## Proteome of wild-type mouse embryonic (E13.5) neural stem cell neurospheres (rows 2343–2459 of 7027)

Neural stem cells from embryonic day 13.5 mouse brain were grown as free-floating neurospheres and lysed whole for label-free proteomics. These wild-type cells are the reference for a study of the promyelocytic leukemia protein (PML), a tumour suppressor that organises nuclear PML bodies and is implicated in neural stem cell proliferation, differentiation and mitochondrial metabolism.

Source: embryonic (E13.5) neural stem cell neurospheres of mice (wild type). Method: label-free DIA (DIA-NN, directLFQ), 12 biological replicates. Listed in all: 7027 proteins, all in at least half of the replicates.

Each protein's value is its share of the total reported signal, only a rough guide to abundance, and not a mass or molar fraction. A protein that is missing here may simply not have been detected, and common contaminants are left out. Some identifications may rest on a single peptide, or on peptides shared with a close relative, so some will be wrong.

{"rank": 2343, "symbol": "Phka1", "description": "Phosphorylase b kinase regulatory subunit alpha, skeletal muscle isoform", "abundance (ppm)": 54, "seen_in": "12/12"}
{"rank": 2344, "symbol": "Phldb1", "description": "Pleckstrin homology-like domain family B member 1", "abundance (ppm)": 53, "seen_in": "12/12"}
{"rank": 2345, "symbol": "Golph3", "description": "Golgi phosphoprotein 3", "abundance (ppm)": 53, "seen_in": "12/12"}
{"rank": 2346, "symbol": "Dhodh", "description": "Dihydroorotate dehydrogenase (quinone), mitochondrial", "abundance (ppm)": 53, "seen_in": "12/12"}
{"rank": 2347, "symbol": "Stx1b", "description": "Syntaxin-1B", "abundance (ppm)": 53, "seen_in": "12/12"}
{"rank": 2348, "symbol": "Ehbp1", "description": "EH domain-binding protein 1", "abundance (ppm)": 53, "seen_in": "12/12"}
{"rank": 2349, "symbol": "Vps50", "description": "Syndetin", "abundance (ppm)": 53, "seen_in": "12/12"}
{"rank": 2350, "symbol": "Snrpb", "description": "Small nuclear ribonucleoprotein-associated protein B", "abundance (ppm)": 53, "seen_in": "12/12"}
{"rank": 2351, "symbol": "Ncald", "description": "Neurocalcin-delta", "abundance (ppm)": 53, "seen_in": "12/12"}
{"rank": 2352, "symbol": "Lsm6", "description": "U6 snRNA-associated Sm-like protein LSm6", "abundance (ppm)": 53, "seen_in": "12/12"}
{"rank": 2353, "symbol": "Ndufa6", "description": "NADH dehydrogenase [ubiquinone] 1 alpha subcomplex subunit 6", "abundance (ppm)": 53, "seen_in": "12/12"}
{"rank": 2354, "symbol": "Rars2", "description": "Probable arginine--tRNA ligase, mitochondrial", "abundance (ppm)": 53, "seen_in": "12/12"}
{"rank": 2355, "symbol": "Ppp1r14b", "description": "Protein phosphatase 1 regulatory subunit 14B", "abundance (ppm)": 53, "seen_in": "12/12"}
{"rank": 2356, "symbol": "Arxes1/Arxes2", "description": "Adipocyte-related X-chromosome expressed sequence 1", "abundance (ppm)": 53, "seen_in": "12/12"}
{"rank": 2357, "symbol": "Cnpy3", "description": "Protein canopy homolog 3", "abundance (ppm)": 53, "seen_in": "12/12"}
{"rank": 2358, "symbol": "Nherf1", "description": "Na(+)/H(+) exchange regulatory cofactor NHE-RF1", "abundance (ppm)": 53, "seen_in": "12/12"}
{"rank": 2359, "symbol": "Ergic3", "description": "Endoplasmic reticulum-Golgi intermediate compartment protein 3", "abundance (ppm)": 53, "seen_in": "12/12"}
{"rank": 2360, "symbol": "Lsm14a", "description": "Protein LSM14 homolog A", "abundance (ppm)": 53, "seen_in": "12/12"}
{"rank": 2361, "symbol": "Rplp1", "description": "Large ribosomal subunit protein P1", "abundance (ppm)": 53, "seen_in": "12/12"}
{"rank": 2362, "symbol": "Ndufb6", "description": "NADH dehydrogenase [ubiquinone] 1 beta subcomplex subunit 6", "abundance (ppm)": 53, "seen_in": "12/12"}
{"rank": 2363, "symbol": "Tbc1d1", "description": "TBC1 domain family member 1", "abundance (ppm)": 53, "seen_in": "12/12"}
{"rank": 2364, "symbol": "Mrps5", "description": "Small ribosomal subunit protein uS5m", "abundance (ppm)": 53, "seen_in": "12/12"}
{"rank": 2365, "symbol": "Rabl6", "description": "Rab-like protein 6", "abundance (ppm)": 53, "seen_in": "12/12"}
{"rank": 2366, "symbol": "Clstn1", "description": "Calsyntenin-1", "abundance (ppm)": 53, "seen_in": "12/12"}
{"rank": 2367, "symbol": "Mrps30", "description": "Large ribosomal subunit protein mL65", "abundance (ppm)": 53, "seen_in": "12/12"}
{"rank": 2368, "symbol": "Strbp", "description": "Spermatid perinuclear RNA-binding protein", "abundance (ppm)": 53, "seen_in": "12/12"}
{"rank": 2369, "symbol": "Xpo4", "description": "Exportin-4", "abundance (ppm)": 53, "seen_in": "12/12"}
{"rank": 2370, "symbol": "Pdia5", "description": "Protein disulfide-isomerase A5", "abundance (ppm)": 53, "seen_in": "12/12"}
{"rank": 2371, "symbol": "U2af1", "description": "Splicing factor U2AF 35 kDa subunit", "abundance (ppm)": 53, "seen_in": "11/12"}
{"rank": 2372, "symbol": "Mrpl16", "description": "Large ribosomal subunit protein uL16m", "abundance (ppm)": 53, "seen_in": "12/12"}
{"rank": 2373, "symbol": "Mcmbp", "description": "Mini-chromosome maintenance complex-binding protein", "abundance (ppm)": 52, "seen_in": "12/12"}
{"rank": 2374, "symbol": "Exosc8", "description": "Exosome complex component RRP43", "abundance (ppm)": 52, "seen_in": "12/12"}
{"rank": 2375, "symbol": "Zdhhc17", "description": "Palmitoyltransferase ZDHHC17", "abundance (ppm)": 52, "seen_in": "12/12"}
{"rank": 2376, "symbol": "Ptpn23", "description": "Tyrosine-protein phosphatase non-receptor type 23", "abundance (ppm)": 52, "seen_in": "12/12"}
{"rank": 2377, "symbol": "Uchl5", "description": "Ubiquitin carboxyl-terminal hydrolase isozyme L5", "abundance (ppm)": 52, "seen_in": "12/12"}
{"rank": 2378, "symbol": "Zc3h14", "description": "Zinc finger CCCH domain-containing protein 14", "abundance (ppm)": 52, "seen_in": "12/12"}
{"rank": 2379, "symbol": "Man2b2", "description": "Epididymis-specific alpha-mannosidase", "abundance (ppm)": 52, "seen_in": "12/12"}
{"rank": 2380, "symbol": "Shoc2", "description": "Leucine-rich repeat protein SHOC-2", "abundance (ppm)": 52, "seen_in": "12/12"}
{"rank": 2381, "symbol": "Tnik/Map4k4/Mink1", "description": "Traf2 and NCK-interacting protein kinase", "abundance (ppm)": 52, "seen_in": "12/12"}
{"rank": 2382, "symbol": "Larp4b", "description": "La-related protein 4B", "abundance (ppm)": 52, "seen_in": "12/12"}
{"rank": 2383, "symbol": "Mad1l1", "description": "Mitotic spindle assembly checkpoint protein MAD1", "abundance (ppm)": 52, "seen_in": "12/12"}
{"rank": 2384, "symbol": "Atg13", "description": "Autophagy-related protein 13", "abundance (ppm)": 52, "seen_in": "12/12"}
{"rank": 2385, "symbol": "Znf207", "description": "BUB3-interacting and GLEBS motif-containing protein ZNF207", "abundance (ppm)": 52, "seen_in": "12/12"}
{"rank": 2386, "symbol": "Igbp1", "description": "Immunoglobulin-binding protein 1", "abundance (ppm)": 52, "seen_in": "12/12"}
{"rank": 2387, "symbol": "Sel1l", "description": "Protein sel-1 homolog 1", "abundance (ppm)": 52, "seen_in": "12/12"}
{"rank": 2388, "symbol": "Htt", "description": "Huntingtin", "abundance (ppm)": 52, "seen_in": "12/12"}
{"rank": 2389, "symbol": "Cmas", "description": "N-acylneuraminate cytidylyltransferase", "abundance (ppm)": 52, "seen_in": "12/12"}
{"rank": 2390, "symbol": "Mrps25", "description": "Small ribosomal subunit protein mS25", "abundance (ppm)": 52, "seen_in": "12/12"}
{"rank": 2391, "symbol": "Abraxas2", "description": "BRISC complex subunit Abraxas 2", "abundance (ppm)": 52, "seen_in": "12/12"}
{"rank": 2392, "symbol": "Fam50a", "description": "Protein FAM50A", "abundance (ppm)": 52, "seen_in": "12/12"}
{"rank": 2393, "symbol": "Pacs1", "description": "Phosphofurin acidic cluster sorting protein 1", "abundance (ppm)": 52, "seen_in": "12/12"}
{"rank": 2394, "symbol": "Slc30a9", "description": "Proton-coupled zinc antiporter SLC30A9, mitochondrial", "abundance (ppm)": 52, "seen_in": "12/12"}
{"rank": 2395, "symbol": "Slc38a3", "description": "Sodium-coupled neutral amino acid transporter 3", "abundance (ppm)": 52, "seen_in": "12/12"}
{"rank": 2396, "symbol": "Sptb/Sptbn1", "description": "Spectrin beta chain, erythrocytic", "abundance (ppm)": 52, "seen_in": "12/12"}
{"rank": 2397, "symbol": "Arsb", "description": "Arylsulfatase B", "abundance (ppm)": 52, "seen_in": "12/12"}
{"rank": 2398, "symbol": "Brd3", "description": "Bromodomain-containing protein 3", "abundance (ppm)": 52, "seen_in": "12/12"}
{"rank": 2399, "symbol": "Pold2", "description": "DNA polymerase delta subunit 2", "abundance (ppm)": 52, "seen_in": "12/12"}
{"rank": 2400, "symbol": "Mrpl13", "description": "Large ribosomal subunit protein uL13m", "abundance (ppm)": 52, "seen_in": "12/12"}
{"rank": 2401, "symbol": "Abracl", "description": "Costars family protein ABRACL", "abundance (ppm)": 52, "seen_in": "12/12"}
{"rank": 2402, "symbol": "Odr4", "description": "Protein odr-4 homolog", "abundance (ppm)": 52, "seen_in": "12/12"}
{"rank": 2403, "symbol": "Senp7", "description": "Sentrin-specific protease 7", "abundance (ppm)": 52, "seen_in": "12/12"}
{"rank": 2404, "symbol": "Agfg1", "description": "Arf-GAP domain and FG repeat-containing protein 1", "abundance (ppm)": 52, "seen_in": "12/12"}
{"rank": 2405, "symbol": "Ddx20", "description": "Probable ATP-dependent RNA helicase DDX20", "abundance (ppm)": 52, "seen_in": "12/12"}
{"rank": 2406, "symbol": "Pcdhgc3", "description": "Protocadherin gamma-C3", "abundance (ppm)": 52, "seen_in": "12/12"}
{"rank": 2407, "symbol": "Slc27a4", "description": "Long-chain fatty acid transport protein 4", "abundance (ppm)": 52, "seen_in": "12/12"}
{"rank": 2408, "symbol": "Ythdc1", "description": "YTH domain-containing protein 1", "abundance (ppm)": 52, "seen_in": "12/12"}
{"rank": 2409, "symbol": "Mob1b/Mob1a", "description": "MOB kinase activator 1B", "abundance (ppm)": 52, "seen_in": "12/12"}
{"rank": 2410, "symbol": "Srbd1", "description": "S1 RNA-binding domain-containing protein 1", "abundance (ppm)": 52, "seen_in": "12/12"}
{"rank": 2411, "symbol": "Dag1", "description": "Dystroglycan 1", "abundance (ppm)": 52, "seen_in": "12/12"}
{"rank": 2412, "symbol": "Nelfe", "description": "Negative elongation factor E", "abundance (ppm)": 52, "seen_in": "12/12"}
{"rank": 2413, "symbol": "Smarcd1", "description": "SWI/SNF-related matrix-associated actin-dependent regulator of chromatin subfamily D member 1", "abundance (ppm)": 52, "seen_in": "12/12"}
{"rank": 2414, "symbol": "Iah1", "description": "Isoamyl acetate-hydrolyzing esterase 1 homolog", "abundance (ppm)": 52, "seen_in": "12/12"}
{"rank": 2415, "symbol": "Nek9", "description": "Serine/threonine-protein kinase Nek9", "abundance (ppm)": 51, "seen_in": "12/12"}
{"rank": 2416, "symbol": "Dennd4c", "description": "DENN domain-containing protein 4C", "abundance (ppm)": 51, "seen_in": "12/12"}
{"rank": 2417, "symbol": "Lman2l", "description": "VIP36-like protein", "abundance (ppm)": 51, "seen_in": "12/12"}
{"rank": 2418, "symbol": "Retreg2", "description": "Reticulophagy regulator 2", "abundance (ppm)": 51, "seen_in": "12/12"}
{"rank": 2419, "symbol": "Cdc40", "description": "Pre-mRNA-processing factor 17", "abundance (ppm)": 51, "seen_in": "12/12"}
{"rank": 2420, "symbol": "Vps51", "description": "Vacuolar protein sorting-associated protein 51 homolog", "abundance (ppm)": 51, "seen_in": "12/12"}
{"rank": 2421, "symbol": "Coro2b", "description": "Coronin-2B", "abundance (ppm)": 51, "seen_in": "12/12"}
{"rank": 2422, "symbol": "Bicd2", "description": "Protein bicaudal D homolog 2", "abundance (ppm)": 51, "seen_in": "12/12"}
{"rank": 2423, "symbol": "Mcat", "description": "Malonyl-CoA-acyl carrier protein transacylase, mitochondrial", "abundance (ppm)": 51, "seen_in": "12/12"}
{"rank": 2424, "symbol": "Dennd10", "description": "DENN domain-containing protein 10", "abundance (ppm)": 51, "seen_in": "12/12"}
{"rank": 2425, "symbol": "Ehmt2", "description": "Histone-lysine N-methyltransferase EHMT2", "abundance (ppm)": 51, "seen_in": "12/12"}
{"rank": 2426, "symbol": "Map2k1/Map2k2", "description": "Dual specificity mitogen-activated protein kinase kinase 1", "abundance (ppm)": 51, "seen_in": "12/12"}
{"rank": 2427, "symbol": "Arhgap32", "description": "Rho GTPase-activating protein 32", "abundance (ppm)": 51, "seen_in": "12/12"}
{"rank": 2428, "symbol": "Myl12b/Myl9", "description": "Myosin regulatory light chain 12B", "abundance (ppm)": 51, "seen_in": "12/12"}
{"rank": 2429, "symbol": "Wdr26", "description": "WD repeat-containing protein 26", "abundance (ppm)": 51, "seen_in": "12/12"}
{"rank": 2430, "symbol": "Btbd17", "description": "BTB/POZ domain-containing protein 17", "abundance (ppm)": 51, "seen_in": "12/12"}
{"rank": 2431, "symbol": "Relch", "description": "RAB11-binding protein RELCH", "abundance (ppm)": 51, "seen_in": "12/12"}
{"rank": 2432, "symbol": "Aspscr1", "description": "Tether containing UBX domain for GLUT4", "abundance (ppm)": 51, "seen_in": "12/12"}
{"rank": 2433, "symbol": "Sgta", "description": "Small glutamine-rich tetratricopeptide repeat-containing protein alpha", "abundance (ppm)": 51, "seen_in": "12/12"}
{"rank": 2434, "symbol": "Atat1", "description": "Alpha-tubulin N-acetyltransferase 1", "abundance (ppm)": 50, "seen_in": "12/12"}
{"rank": 2435, "symbol": "Znf24", "description": "Zinc finger protein 24", "abundance (ppm)": 50, "seen_in": "12/12"}
{"rank": 2436, "symbol": "Khdrbs3", "description": "KH domain-containing, RNA-binding, signal transduction-associated protein 3", "abundance (ppm)": 50, "seen_in": "12/12"}
{"rank": 2437, "symbol": "Nup35", "description": "Nucleoporin NUP35", "abundance (ppm)": 50, "seen_in": "12/12"}
{"rank": 2438, "symbol": "Cnn2/Cnn3", "description": "Calponin-2", "abundance (ppm)": 50, "seen_in": "12/12"}
{"rank": 2439, "symbol": "Vcam1", "description": "Vascular cell adhesion protein 1", "abundance (ppm)": 50, "seen_in": "12/12"}
{"rank": 2440, "symbol": "Tex10", "description": "Testis-expressed protein 10", "abundance (ppm)": 50, "seen_in": "12/12"}
{"rank": 2441, "symbol": "Selenon", "description": "Selenoprotein N", "abundance (ppm)": 50, "seen_in": "12/12"}
{"rank": 2442, "symbol": "Pwp1", "description": "Periodic tryptophan protein 1 homolog", "abundance (ppm)": 50, "seen_in": "12/12"}
{"rank": 2443, "symbol": "Arid2", "description": "AT-rich interactive domain-containing protein 2", "abundance (ppm)": 50, "seen_in": "12/12"}
{"rank": 2444, "symbol": "Snrpd1", "description": "Small nuclear ribonucleoprotein Sm D1", "abundance (ppm)": 50, "seen_in": "12/12"}
{"rank": 2445, "symbol": "Ppwd1", "description": "Peptidylprolyl isomerase domain and WD repeat-containing protein 1", "abundance (ppm)": 50, "seen_in": "12/12"}
{"rank": 2446, "symbol": "Gamt", "description": "Guanidinoacetate N-methyltransferase", "abundance (ppm)": 50, "seen_in": "12/12"}
{"rank": 2447, "symbol": "Tfg", "description": "TFG protein", "abundance (ppm)": 50, "seen_in": "12/12"}
{"rank": 2448, "symbol": "Cip2a", "description": "Protein CIP2A", "abundance (ppm)": 50, "seen_in": "12/12"}
{"rank": 2449, "symbol": "Mapre3", "description": "Microtubule-associated protein RP/EB family member 3", "abundance (ppm)": 50, "seen_in": "12/12"}
{"rank": 2450, "symbol": "Srpk2", "description": "SRSF protein kinase 2", "abundance (ppm)": 50, "seen_in": "12/12"}
{"rank": 2451, "symbol": "Rab3gap1", "description": "Rab3 GTPase-activating protein catalytic subunit", "abundance (ppm)": 50, "seen_in": "12/12"}
{"rank": 2452, "symbol": "U2af1l4/U2af1", "description": "Splicing factor U2AF 26 kDa subunit", "abundance (ppm)": 50, "seen_in": "12/12"}
{"rank": 2453, "symbol": "Las1l", "description": "Ribosomal biogenesis protein LAS1L", "abundance (ppm)": 50, "seen_in": "12/12"}
{"rank": 2454, "symbol": "Neo1", "description": "Neogenin", "abundance (ppm)": 50, "seen_in": "12/12"}
{"rank": 2455, "symbol": "Wdr18", "description": "WD repeat-containing protein 18", "abundance (ppm)": 50, "seen_in": "12/12"}
{"rank": 2456, "symbol": "Mtss2", "description": "Protein MTSS 2", "abundance (ppm)": 50, "seen_in": "12/12"}
{"rank": 2457, "symbol": "Nemf", "description": "Ribosome quality control complex subunit NEMF", "abundance (ppm)": 50, "seen_in": "12/12"}
{"rank": 2458, "symbol": "Ppie", "description": "Peptidyl-prolyl cis-trans isomerase E", "abundance (ppm)": 50, "seen_in": "12/12"}
{"rank": 2459, "symbol": "Snx9", "description": "Sorting nexin-9", "abundance (ppm)": 50, "seen_in": "12/12"}